Homo sapiens LRRIQ1 Leucine-rich repeat- and IQ domain-containing protein 1

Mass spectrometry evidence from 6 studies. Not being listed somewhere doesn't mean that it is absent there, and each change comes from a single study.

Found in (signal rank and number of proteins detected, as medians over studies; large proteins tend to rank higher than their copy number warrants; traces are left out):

  hCMEC/D3 cells  no. 1700 of 3200 (1 study)
  T-REx-293 cells  no. 3900 of 8900 (1 study)

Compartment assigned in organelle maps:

  nucleus  NCI-H1568 cells
  cytosol  NCI-H1975 cells

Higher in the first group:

  day 7 of differentiation vs day 0 iPSCs [human Ff-I01 iPSCs differentiated into hepatocyte-like cells in 2D culture]: 1.7× (n=3)
  DON plus prostratin vs untreated [human U1 promonocytic cells latently infected with HIV-1]: 1.3× (n=3)

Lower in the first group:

  iPSC 201B7 vs parental dermal fibroblasts [human induced pluripotent stem cells 201B7 vs human dermal fibroblasts HDF1388 in culture]: quantified only in Fibroblasts (n=3)